## TG 17:0_18:1_18:1

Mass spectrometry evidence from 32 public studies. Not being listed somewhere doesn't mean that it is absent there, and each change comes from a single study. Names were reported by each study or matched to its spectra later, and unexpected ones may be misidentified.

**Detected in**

• liver (Mus musculus); 4 studies
• blood plasma (Homo sapiens); 3 studies
• blood plasma (Mus musculus); 3 studies
• left ventricle (Homo sapiens); 2 studies
• heart (Mus musculus); 2 studies
• basal ganglia (Mus musculus); 2 studies
• cerebellum (Mus musculus); 2 studies
• cerebral cortex (Mus musculus); 2 studies
• hippocampus (Mus musculus); 2 studies
• hypothalamus (Mus musculus); 2 studies
• medulla (Mus musculus); 2 studies
• midbrain (Mus musculus); 2 studies
• olfactory bulb (Mus musculus); 2 studies
• pons (Mus musculus); 2 studies
• thalamus (Mus musculus); 2 studies
• right ventricle (Ovis aries); 2 studies
• Angus cells (Canis lupus familiaris); 1 study
• C2 cells (Canis lupus familiaris); 1 study
• CML6M cells (Canis lupus familiaris); 1 study
• CMT12 cells (Canis lupus familiaris); 1 study
• CMT27 cells (Canis lupus familiaris); 1 study
• D17 cells (Canis lupus familiaris); 1 study
• Den-HSA cells (Canis lupus familiaris); 1 study
• Gracie cells (Canis lupus familiaris); 1 study
• Jones cells (Canis lupus familiaris); 1 study
• Moresco cells (Canis lupus familiaris); 1 study
• OSA8 cells (Canis lupus familiaris); 1 study
• Tyler1 cells (Canis lupus familiaris); 1 study
• Yamane cells (Canis lupus familiaris); 1 study
• skeletal muscle (Danio rerio); 1 study
• whole body (Haemonchus contortus); 1 study
• bone (Homo sapiens); 1 study
• superior frontal grey matter (Homo sapiens); 1 study
• superior frontal white matter (Homo sapiens); 1 study
• superior parietal grey matter (Homo sapiens); 1 study
• superior parietal white matter (Homo sapiens); 1 study
• MIA PaCa-2 cells (Homo sapiens); 1 study
• blood (Homo sapiens); 1 study
• Hep3B cells (Homo sapiens); 1 study
• dorsolateral prefrontal cortex (Homo sapiens); 1 study
• ear skin (Mus musculus); 1 study
• inguinal adipose tissue (Mus musculus); 1 study
• perigonadal adipose tissue (Mus musculus); 1 study
• liver tumor (Mus musculus); 1 study
• mPDAC1 cells (Mus musculus); 1 study
• pancreatic tumor cancer cells (Mus musculus); 1 study
• pancreatic cancer cells (Mus musculus); 1 study
• bone marrow-derived macrophages (Mus musculus); 1 study
• brain (Mus musculus); 1 study

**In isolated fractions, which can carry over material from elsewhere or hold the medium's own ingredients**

• endothelial cells, extracellular vesicles (Mus musculus); 1 study
• heart, mitochondria (Mus musculus); 1 study
• skeletal muscle, mitochondria (Mus musculus); 1 study

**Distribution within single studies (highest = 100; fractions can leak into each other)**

• Mus musculus: hippocampus 100, cerebellum 72, hypothalamus 71, basal ganglia 70, down to midbrain 37

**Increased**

• diabetic kidney disease vs healthy control, in blood plasma of adult human donors: 1.6× (n=15)
• LPS plus IFNγ vs untreated, in bone marrow-derived macrophages from mice: 26× (n=4)

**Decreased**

• swim training (4 weeks) vs non-swimming, in blood plasma of adult male FVB/N mice: 2.1× (n=6)
• pansteatitis-affected vs healthy, in males, in plasma of wild male Mozambique tilapia: 2.4× (n=13)
• Spade vs wild type at 10 weeks, in ear skin of mice at 10 weeks of age: 3.9× (n=3)
• hepatocyte-specific Fitm2 knockout vs floxed control, in liver of chow-fed mice: 3× (n=5)
• lipid-depleted vs lipid-replete serum, in RPMI, in KrasG12D; Trp53-null mouse pancreatic ductal adenocarcinoma cells (mPDAC1) cultured in RPMI-1640: 5.3× (n=3)
• lipid-depleted vs lipid-replete serum, in TIFM, in KrasG12D; Trp53-null mouse pancreatic ductal adenocarcinoma cells (mPDAC1) cultured in TIFM: 6× (n=3)
• lipid-depleted vs lipid-replete serum, in TIFM + arginine, in KrasG12D; Trp53-null mouse pancreatic ductal adenocarcinoma cells (mPDAC1) cultured in TIFM supplemented with 1.149 mM arginine: 2.5× (n=3)

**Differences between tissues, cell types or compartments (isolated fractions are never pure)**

• hippocampus vs cerebral cortex, in brain regions of 92-week-old wild-type C57BL/6N mice: 2.5× higher (n=16)